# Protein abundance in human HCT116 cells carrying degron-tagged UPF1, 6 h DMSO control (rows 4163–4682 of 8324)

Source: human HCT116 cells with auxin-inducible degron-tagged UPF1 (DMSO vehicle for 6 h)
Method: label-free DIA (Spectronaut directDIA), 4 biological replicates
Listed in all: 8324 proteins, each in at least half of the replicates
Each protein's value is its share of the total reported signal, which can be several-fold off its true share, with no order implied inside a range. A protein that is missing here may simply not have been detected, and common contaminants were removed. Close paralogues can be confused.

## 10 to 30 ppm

| gene | protein id |
| --- | --- |
| ABCB10 | Q9NRK6 |
| ACBD5 | Q5T8D3 |
| ACVR1 | Q04771 |
| ADD3 | Q9UEY8 |
| AGA | P20933 |
| AGPAT1 | Q99943 |
| AIP | O00170 |
| AKT1 | P31749 |
| ALKBH1 | Q13686 |
| ANAPC16 | Q96DE5 |
| ANKFY1 | Q9P2R3 |
| ANKLE2 | Q86XL3 |
| ANKRD28 | O15084 |
| ANO6 | Q4KMQ2 |
| AP1G2 | O75843 |
| AP3M2 | P53677 |
| APBB2 | Q92870 |
| APOBEC3B | Q9UH17 |
| AREL1 | O15033 |
| ARL6IP6 | Q8N6S5 |
| ARMC8 | Q8IUR7 |
| ARPC1A | Q92747 |
| ARRB2 | P32121 |
| ARVCF | O00192 |
| ASCC1 | Q8N9N2 |
| ASF1A | Q9Y294 |
| ASPSCR1 | Q9BZE9 |
| ATG16L1 | Q676U5 |
| ATN1 | P54259 |
| ATP6V0A2 | Q9Y487 |
| ATR | Q13535 |
| ATXN7L3B | Q96GX2 |
| AZIN1 | O14977 |
| BARD1 | Q99728 |
| BBLN | Q9BUW7 |
| BBX | Q8WY36 |
| BCL7B | Q9BQE9 |
| BCS1L | Q9Y276 |
| BIRC6 | Q9NR09 |
| BORCS5 | Q969J3 |
| BRD1 | O95696 |
| BRD7 | Q9NPI1 |
| C12orf29 | C12orf29_NMDRHT00080352_159_1133_NMDRHT0 |
| C17orf80 | C17orf80_NMDRHT00164429_210_2036_NMDRHT0 |
| C1orf131 | C1orf131_NMDRHT00003294_56_931_NMDRHT000 |
| C9orf78 | Q9NZ63 |
| CALCOCO2 | Q13137 |
| CARD19 | Q96LW7 |
| CARMIL1 | Q5VZK9 |
| CASP6 | P55212 |
| CASP8 | Q14790 |
| CBL | P22681 |
| CBR4 | Q8N4T8 |
| CBWD5 | A0A0A6YYH9 |
| CCDC25 | Q86WR0 |
| CCDC50 | Q8IVM0 |
| CCDC97 | Q96F63 |
| CDC26P1 | CDC26P1_NMDRHT00352052_181_435_NMDRHT003 |
| CDC42BPB | Q9Y5S2 |
| CDK5 | Q00535 |
| CDK8 | P49336 |
| CDR2 | Q01850 |
| CENPB | P07199 |
| CEP170 | Q5SW79 |
| CERS4 | Q9HA82 |
| CERS6 | Q6ZMG9 |
| CERT1 | Q9Y5P4 |
| CFAP298 | P57076 |
| CHCHD5 | Q9BSY4 |
| CHD1L | Q86WJ1 |
| CHID1 | Q9BWS9 |
| CHMP1B | Q7LBR1 |
| CHMP2A | O43633 |
| CHMP4A | Q9BY43 |
| CHMP7 | Q8WUX9 |
| CLCC1 | Q96S66 |
| CLK3 | P49761 |
| CNOT7 | Q9UIV1 |
| COG1 | Q8WTW3 |
| COG2 | Q14746 |
| COG8 | Q96MW5 |
| COL12A1 | Q99715 |
| COL6A1 | P12109 |
| COL6A2 | P12110 |
| COMMD2 | Q86X83 |
| COMMD3 | Q9UBI1 |
| COX19 | Q49B96 |
| CPA4 | Q9UI42 |
| CPNE2 | Q96FN4 |
| CPS1 | P31327 |
| CRYBG1 | Q9Y4K1 |
| CRYZL1 | O95825 |
| CSNK1G3 | Q9Y6M4 |
| CSRP2 | Q16527 |
| CSTF2T | Q9H0L4 |
| CTH | P32929 |
| CTNNAL1 | Q9UBT7 |
| CTU1 | Q7Z7A3 |
| CUL4A | Q13619 |
| CXXC1 | Q9P0U4 |
| CYB5R2 | Q6BCY4 |
| DCAF8 | Q5TAQ9 |
| DCP1A | Q9NPI6 |
| DCPS | Q96C86 |
| DDX19B | Q9UMR2 |
| DDX55 | Q8NHQ9 |
| DEF6 | Q9H4E7 |
| DEGS1 | O15121 |
| DHRS7B | Q6IAN0 |
| DHX34 | Q14147 |
| DHX57 | Q6P158 |
| DNAAF10 | Q96MX6 |
| DNAJC1 | Q96KC8 |
| DNAJC16 | Q9Y2G8 |
| DOLPP1 | Q86YN1 |
| DPCD | Q9BVM2 |
| DPH1 | Q9BZG8 |
| DPP8 | Q6V1X1 |
| DST | Q03001 |
| DUS2 | Q9NX74 |
| DUS4L-BCAP29 | A0A669KB27 |
| DUSP12 | Q9UNI6 |
| E2F4 | Q16254 |
| EBAG9 | O00559 |
| ECSIT | Q9BQ95 |
| EEFSEC | P57772 |
| EFNB1 | P98172 |
| EIF1AD | Q8N9N8 |
| EIF2B2 | P49770 |
| EIF4E2 | O60573 |
| EIF4G3 | O43432 |
| ELFN2 | Q5R3F8 |
| ELOA | Q14241 |
| ELP2 | Q6IA86 |
| ELP5 | Q8TE02 |
| EMC10 | Q5UCC4 |
| EMC3 | Q9P0I2 |
| EML3 | Q32P44 |
| EPDR1 | Q9UM22 |
| EPHX2 | P34913 |
| EPS15 | P42566 |
| ERLEC1 | Q96DZ1 |
| ESPN | B1AK53 |
| ETV6 | P41212 |
| EXOG | Q9Y2C4 |
| FAH | P16930 |
| FAM114A1 | Q8IWE2 |
| FAM114A2 | Q9NRY5 |
| FAM8A1 | Q9UBU6 |
| FBXO22 | Q8NEZ5 |
| FBXO28 | Q9NVF7 |
| FBXO7 | Q9Y3I1 |
| FKBP1A | P62942 |
| FLOT2 | Q14254 |
| FLVCR1 | Q9Y5Y0 |
| FN3KRP | Q9HA64 |
| FNDC3B | Q53EP0 |
| FNTB | P49356 |
| FOCAD | Q5VW36 |
| FPGS | Q05932 |
| FRMD5 | Q7Z6J6 |
| FRMD8 | Q9BZ67 |
| FRYL | O94915 |
| GABARAPL1 | Q9H0R8 |
| GALNT3 | Q14435 |
| GCAT | O75600 |
| GCFC2 | P16383 |
| GEMIN7 | Q9H840 |
| GEMIN8 | Q9NWZ8 |
| GGA2 | Q9UJY4 |
| GINS3 | Q9BRX5 |
| GLCE | O94923 |
| GLIPR2 | Q9H4G4 |
| GLMN | Q92990 |
| GNG7 | O60262 |
| GOLGA3 | Q08378 |
| GOPC | Q9HD26 |
| GPALPP1 | Q8IXQ4 |
| GPAT4 | Q86UL3 |
| GPATCH8 | Q9UKJ3 |
| GPN3 | Q9UHW5 |
| GRAMD2B | Q96HH9 |
| GRHL2 | Q6ISB3 |
| GSK3A | P49840 |
| GTPBP3 | Q969Y2 |
| GYS1 | P13807 |
| H6PD | O95479 |
| HAX1 | O00165 |
| HERC2 | O95714 |
| HERC4 | Q5GLZ8 |
| HERPUD1 | Q15011 |
| HEXA | P06865 |
| HIGD2A | Q9BW72 |
| HIVEP1 | P15822 |
| HMCES | Q96FZ2 |
| HMGN5 | P82970 |
| HOOK3 | Q86VS8 |
| HOXB4 | P17483 |
| HPS6 | Q86YV9 |
| HPSE | Q9Y251 |
| HSD17B7 | P56937 |
| HSP90B2P | Q58FF3 |
| ICMT | O60725 |
| IFIT5 | Q13325 |
| IFT27 | Q9BW83 |
| INO80B-WBP1 | J3KQ70 |
| INO80C | Q6PI98 |
| INO80E | Q8NBZ0 |
| IRGQ | Q8WZA9 |
| ISG20L2 | Q9H9L3 |
| KAT2A | Q92830 |
| KBTBD11 | O94819 |
| KEAP1 | Q14145 |
| KIAA0319L | Q8IZA0 |
| KIAA1522 | KIAA1522_NMDRHT00001094_429_3710_NMDRHT0 |
| KIF1B | O60333 |
| KIF1C | O43896 |
| KIF20B | Q96Q89 |
| KIF5A | Q12840 |
| LENG8 | Q96PV6 |
| LGALS8 | O00214 |
| LHPP | Q9H008 |
| LIPA | P38571 |
| LRCH3 | Q96II8 |
| LRRC1 | Q9BTT6 |
| LRRC8A | Q8IWT6 |
| LRRC8E | Q6NSJ5 |
| LSM1 | O15116 |
| LTBR | P36941 |
| LYRM4 | Q9HD34 |
| LZIC | Q8WZA0 |
| MAFG | O15525 |
| MAGOH | P61326 |
| MAP3K7 | O43318 |
| MAPKAPK2 | P49137 |
| MCRIP1 | C9JLW8 |
| MED22 | Q15528 |
| MED27 | Q6P2C8 |
| MED29 | Q9NX70 |
| MED31 | Q9Y3C7 |
| MEN1 | O00255 |
| METTL16 | Q86W50 |
| MFGE8 | Q08431 |
| MGA | Q8IWI9 |
| MGAT2 | Q10469 |
| MICA | Q29983 |
| MICB | Q29980 |
| MIER1 | Q8N108 |
| MIS18A | Q9NYP9 |
| MKRN2 | Q9H000 |
| MMP24OS | A0A0U1RRL7 |
| MPI | P34949 |
| MPV17L2 | Q567V2 |
| MRGBP | Q9NV56 |
| MRI1 | Q9BV20 |
| MRM2 | Q9UI43 |
| MRPL52 | Q86TS9 |
| MSLN | Q13421 |
| MSTO1 | Q9BUK6 |
| MTFR1L | Q9H019 |
| MTHFS | P49914 |
| MTO1 | Q9Y2Z2 |
| NAB1 | Q13506 |
| NBN | O60934 |
| NCAPG2 | Q86XI2 |
| NDC80 | O14777 |
| NDFIP1 | Q9BT67 |
| NDUFAF7 | Q7L592 |
| NEDD1 | Q8NHV4 |
| NFATC2IP | Q8NCF5 |
| NFKB2 | Q00653 |
| NHSL1 | Q5SYE7 |
| NIT1 | Q86X76 |
| NOL12 | Q9UGY1 |
| NQO2 | P16083 |
| NR2F1 | P10589 |
| NSRP1 | Q9H0G5 |
| NT5C | Q8TCD5 |
| NUDT1 | P36639 |
| NUDT12 | Q9BQG2 |
| NUDT15 | Q9NV35 |
| NUDT16L1 | Q9BRJ7 |
| NUFIP1 | Q9UHK0 |
| NUP42 | O15504 |
| NXT1 | Q9UKK6 |
| NXT2 | Q9NPJ8 |
| OCRL | Q01968 |
| OGFOD3 | Q6PK18 |
| OSBPL10 | Q9BXB5 |
| OSGEP | Q9NPF4 |
| OTULINL | Q9NUU6 |
| P3H3 | Q8IVL6 |
| PAIP2 | Q9BPZ3 |
| PALS1 | Q8N3R9 |
| PARP2 | Q9UGN5 |
| PBXIP1 | Q96AQ6 |
| PCBD2 | Q9H0N5 |
| PDCD4 | Q53EL6 |
| PDE6D | O43924 |
| PDLIM1 | O00151 |
| PDLIM2 | Q96JY6 |
| PERP | Q96FX8 |
| PGM2L1 | Q6PCE3 |
| PHLDA1 | Q8WV24 |
| PHLDB2 | Q86SQ0 |
| PIGU | Q9H490 |
| PIK3C3 | Q8NEB9 |
| PIP5K1A | Q99755 |
| PISD | Q9UG56 |
| PITHD1 | Q9GZP4 |
| PKD1 | P98161 |
| PLCD3 | Q8N3E9 |
| PLCG1 | P19174 |
| PLEKHG3 | A1L390 |
| PLGRKT | Q9HBL7 |
| PLVAP | Q9BX97 |
| PNKP | Q96T60 |
| POFUT2 | Q9Y2G5 |
| POGLUT1 | Q8NBL1 |
| POLR3C | Q9BUI4 |
| POLR3D | P05423 |
| POLR3E | Q9NVU0 |
| POLR3G | O15318 |
| PON2 | Q15165 |
| PPCDC | Q96CD2 |
| PPDPF | Q9H3Y8 |
| PPOX | P50336 |
| PPTC7 | Q8NI37 |
| PRAG1 | Q86YV5 |
| PRKCD | Q05655 |
| PRMT3 | O60678 |
| PRR11 | Q96HE9 |
| PRRC2B | Q5JSZ5 |
| PRSS8 | Q16651 |
| PTP4A2 | Q12974 |
| PTPRG | P23470 |
| PYCR3 | Q53H96 |
| PYGO2 | Q9BRQ0 |
| QKI | Q96PU8 |
| RAB22A | Q9UL26 |
| RAB23 | Q9ULC3 |
| RAB3D | O95716 |
| RABAC1 | Q9UI14 |
| RABL3 | Q5HYI8 |
| RAD51AP1 | Q96B01 |
| RANBP10 | Q6VN20 |
| RASA3 | Q14644 |
| RBBP9 | O75884 |
| RBIS | Q8N0T1 |
| RCOR3 | Q9P2K3 |
| RECQL4 | O94761 |
| RFK | Q969G6 |
| RHBDD2 | Q6NTF9 |
| RHOB | P62745 |
| RIN1 | Q13671 |
| RIPK1 | Q13546 |
| RLF | Q13129 |
| RNF149 | Q8NC42 |
| RNF181 | Q9P0P0 |
| RNF185 | Q96GF1 |
| RP2 | O75695 |
| RPUSD4 | Q96CM3 |
| RREB1 | Q92766 |
| RRP8 | O43159 |
| RSBN1 | Q5VWQ0 |
| RSF1 | Q96T23 |
| RSRC1 | Q96IZ7 |
| RTKN | Q9BST9 |
| SAAL1 | Q96ER3 |
| SAMHD1 | Q9Y3Z3 |
| SAPCD2 | Q86UD0 |
| SBNO1 | A3KN83 |
| SCAF8 | Q9UPN6 |
| SCOC | Q9UIL1 |
| SCPEP1 | Q9HB40 |
| SDR39U1 | Q9NRG7 |
| SDSL | Q96GA7 |
| SEC14L2 | O76054 |
| SELENOT | P62341 |
| SERINC1 | Q9NRX5 |
| SETD1A | O15047 |
| SFXN4 | Q6P4A7 |
| SGF29 | Q96ES7 |
| SH2D4A | Q9H788 |
| SHOC2 | Q9UQ13 |
| SHROOM3 | Q8TF72 |
| SIRPA | P78324 |
| SKI | P12755 |
| SLC17A5 | Q9NRA2 |
| SLC25A19 | Q9HC21 |
| SLC25A20 | O43772 |
| SLC25A25 | Q6KCM7 |
| SLC27A1 | Q6PCB7 |
| SLC35E1 | Q96K37 |
| SLC35F6 | Q8N357 |
| SLC39A10 | Q9ULF5 |
| SLC4A7 | Q9Y6M7 |
| SLC52A2 | Q9HAB3 |
| SLC5A6 | Q9Y289 |
| SLFN5 | Q08AF3 |
| SLMAP | Q14BN4 |
| SMARCD1 | Q96GM5 |
| SMC5 | Q8IY18 |
| SMCR8 | Q8TEV9 |
| SNUPN | O95149 |
| SNX8 | Q9Y5X2 |
| SOCS6 | O14544 |
| SPAG5 | Q96R06 |
| SPC25 | Q9HBM1 |
| SPECC1 | Q5M775 |
| SPINDOC | Q9BUA3 |
| SRCAP | Q6ZRS2 |
| SRSF8 | Q9BRL6 |
| SSH3 | Q8TE77 |
| STAG1 | Q8WVM7 |
| STEAP1 | Q9UHE8 |
| STIM2 | Q9P246 |
| STMN3 | Q9NZ72 |
| STX8 | Q9UNK0 |
| SUDS3 | Q9H7L9 |
| SWAP70 | Q9UH65 |
| SYNE2 | Q8WXH0 |
| SYVN1 | Q86TM6 |
| SZRD1 | Q7Z422 |
| TAF12 | Q16514 |
| TAF4 | O00268 |
| TAF5 | Q15542 |
| TAF8 | Q7Z7C8 |
| TAOK1 | Q7L7X3 |
| TAP2 | Q03519 |
| TARBP2 | Q15633 |
| TASOR2 | Q5VWN6 |
| TBC1D8B | Q0IIM8 |
| TENT4B | Q8NDF8 |
| THBS1 | P07996 |
| TIMM17A | Q99595 |
| TIMM22 | Q9Y584 |
| TJP3 | O95049 |
| TLE1 | Q04724 |
| TMBIM6 | P55061 |
| TMED8 | Q6PL24 |
| TMEM184C | Q9NVA4 |
| TMEM199 | TMEM199_NMDRHT00164049_41_664_NMDRHT0016 |
| TMEM223 | A0PJW6 |
| TMEM237 | Q96Q45 |
| TMEM263 | Q8WUH6 |
| TMEM9B | Q9NQ34 |
| TMSB15B | P0CG35 |
| TNFRSF12A | Q9NP84 |
| TNIK | Q9UKE5 |
| TOM1 | O60784 |
| TONSL | Q96HA7 |
| TOR1A | O14656 |
| TP53I11 | O14683 |
| TP53RK | Q96S44 |
| TRAPPC1 | Q9Y5R8 |
| TRAPPC2L | Q9UL33 |
| TRAPPC4 | Q9Y296 |
| TRAPPC5 | Q8IUR0 |
| TRIM26 | Q12899 |
| TRIM65 | Q6PJ69 |
| TRIQK | Q629K1 |
| TRMT6 | Q9UJA5 |
| TRMT61A | Q96FX7 |
| TTC27 | Q6P3X3 |
| TTC9C | Q8N5M4 |
| TTF1 | Q15361 |
| TTI1 | O43156 |
| TTI2 | Q6NXR4 |
| TUBBP1 | TUBBP1_NMDRHT00369160_776_1411_NMDRHT003 |
| TUBGCP3 | Q96CW5 |
| TXNDC15 | Q96J42 |
| TXNRD3 | Q86VQ6 |
| UBE2D1 | P51668 |
| UBL7 | Q96S82 |
| UFSP2 | Q9NUQ7 |
| UGGT2 | Q9NYU1 |
| UNC119 | Q13432 |
| UPF3B | Q9BZI7 |
| USF1 | P22415 |
| USP22 | Q9UPT9 |
| USP24 | Q9UPU5 |
| USP9Y | O00507 |
| UXT | Q9UBK9 |
| VEZF1 | Q14119 |
| VPS26B | Q4G0F5 |
| VPS37A | Q8NEZ2 |
| VPS41 | P49754 |
| VPS52 | Q8N1B4 |
| VSNL1 | P62760 |
| WAPL | Q7Z5K2 |
| WASH3P | C4AMC7 |
| WDR45B | Q5MNZ6 |
| WDR48 | Q8TAF3 |
| WLS | Q5T9L3 |
| WWTR1 | Q9GZV5 |
| XRN1 | Q8IZH2 |
| YBEY | P58557 |
| YIF1A | O95070 |
| ZBTB21 | Q9ULJ3 |
| ZBTB48 | P10074 |
| ZBTB7B | O15156 |
| ZCCHC17 | Q9NP64 |
| ZDHHC5 | Q9C0B5 |
| ZFAND6 | Q6FIF0 |
| ZFP36L1 | Q07352 |
| ZFYVE16 | Q7Z3T8 |
| ZGPAT | Q8N5A5 |
| ZMYND8 | Q9ULU4 |
| ZNF24 | P17028 |
| ZNF280D | Q6N043 |
| ZNF281 | Q9Y2X9 |
| ZNF316 | A6NFI3 |
| ZNF346 | Q9UL40 |
| ZNF468 | Q5VIY5 |
| ZNF592 | Q92610 |
| ZNF644 | Q9H582 |
| ZNF668 | Q96K58 |
| ZNF830 | Q96NB3 |
| ZNHIT2 | Q9UHR6 |